== Rattus norvegicus Cadm3, Cell adhesion molecule 3 [Q1WIM3] ==

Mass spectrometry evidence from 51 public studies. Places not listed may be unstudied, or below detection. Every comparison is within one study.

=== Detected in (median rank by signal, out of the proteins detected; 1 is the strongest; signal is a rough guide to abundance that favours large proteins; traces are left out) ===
  cerebellum molecular layer  #290 of 5100 (1 study)
  trigeminal ganglion  #360 of 4800 (1 study)
  hippocampus  #360 of 4000 (11 studies, middle half 350 to 620)
  medial amygdala  #390 of 4500 (1 study)
  neocortex  #340 of 3300 (1 study)
  medial prefrontal cortex  #430 of 4500 (1 study)
  brain  #390 of 3000 (8 studies, middle half 350 to 460)
  spinal cord  #550 of 5500 (4 studies, 250 to 1000)
  nucleus accumbens  #570 of 5900 (2 studies, 570 to 580)
  cerebellar white matter  #570 of 4900 (1 study)
  frontal cortex  #670 of 5800 (2 studies, 470 to 870)
  cerebrospinal fluid  #200 of 480 (1 study)
  cerebral cortex  #770 of 3900 (1 study)
  spinal dorsal horn  #510 of 1700 (1 study)
  cortical neurons  #790 of 3300 (2 studies, 770 to 820)
  lateral septum  #860 of 3800 (1 study)
  visual cortex  #630 of 1900 (1 study)
  urine  #730 of 1900 (1 study)
  retina  #450 of 690 (1 study)
  cochlea  #780 of 2000 (1 study)
  neurointermediate lobe of pituitary  #1800 of 7400 (2 studies, 1700 to 1900)
  right atrium  #3300 of 5700 (1 study)
  left atrium  #3400 of 5600 (1 study)
  right ventricle  #3400 of 5300 (1 study)
  heart  #3800 of 6400 (3 studies, 1300 to 4100)

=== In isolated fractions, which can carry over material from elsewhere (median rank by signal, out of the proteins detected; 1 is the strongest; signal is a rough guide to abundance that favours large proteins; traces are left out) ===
  cortical neurons, cell surface  #26 of 830 (1 study)
  hippocampus, synaptoneurosomes  #180 of 3800 (1 study)
  brain, synaptic vesicles  #200 of 2300 (2 studies, 190 to 200)
  striatum, membranes  #340 of 2400 (1 study)
  hippocampus, synaptosomes  #350 of 2100 (1 study)
  frontal cortex, synaptosomes  #670 of 6700 (1 study)
  prefrontal cortex, synaptosomes  #420 of 1800 (1 study)
  cultured neurons, membranes  #490 of 2300 (1 study)

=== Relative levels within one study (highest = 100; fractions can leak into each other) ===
  right atrium 100, left atrium 78, right ventricle 76, left ventricle 36
  brain 100, heart 10, spleen 7, skeletal muscle 3

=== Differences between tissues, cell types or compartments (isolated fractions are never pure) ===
  brain vs liver — Rattus norvegicus — quantified only in brain (n=3)
  left atrium vs left ventricle — heart tissue of rats — 2.2x higher (n=3)
  liver vs brain — Rattus norvegicus — quantified only in brain (n=8, technical repeats)
  skeletal muscle vs heart — Rattus norvegicus — 2.4x lower (n=8, technical repeats)